## Caenorhabditis elegans erh-2 Enhancer of rudimentary homolog 2

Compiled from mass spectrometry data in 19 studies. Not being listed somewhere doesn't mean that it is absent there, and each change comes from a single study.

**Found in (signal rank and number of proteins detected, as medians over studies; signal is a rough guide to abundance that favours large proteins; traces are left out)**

embryo: no. 960 of 1900 (1 study)
whole body: no. 1800 of 5100 (6 studies, 1200 to 2500)
whole organism: no. 2100 of 4800 (4 studies, 1200 to 3600)
gonad: no. 1600 of 2500 (1 study)
whole animal: no. 2500 of 5200 (2 studies, 2400 to 2600)
L4 larva: no. 3300 of 6000 (1 study)
young adult: no. 3200 of 4900 (1 study)

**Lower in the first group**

whole L1 larvae of Caenorhabditis elegans (wild type N2); UV-B (60 mJ/cm2, 6 h) vs mock treatment: 1.9-fold (n=5)
whole L1 larvae of Caenorhabditis elegans lin-52(n771) mutants; UV-B (60 mJ/cm2, 6 h) vs mock treatment: 2-fold (n=5)
whole adult C. elegans worms; day 5 vs day 1 of adulthood, wild type: 1.6-fold (n=4)
whole adult C. elegans worms; day 15 vs day 1 of adulthood, wild type: 1.8-fold (n=4)

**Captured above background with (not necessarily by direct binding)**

anti-PID-1 immunoprecipitations from nongravid adult Caenorhabditis elegans extracts; PID-1 immunoprecipitation from wild type vs from pid-1 mutant: 43-fold (n=4)
antiserum co-immunoprecipitations from lysate of mixed-stage Caenorhabditis elegans worms; Hsp16.2 pull-down vs pre-immune serum control, at 20 °C: quantified only in Hsp16.2 20 °C (n=3)
TurboID proximity-labelling pull-downs from adult Caenorhabditis elegans; TurboID::PRG-1 pull-down vs TurboID::PIE-1 3'UTR control: 3.9-fold (n=3)

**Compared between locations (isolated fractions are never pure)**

Caenorhabditis elegans; gonad vs intestine, tissue pooled from five worms: 6.1-fold higher (n=4)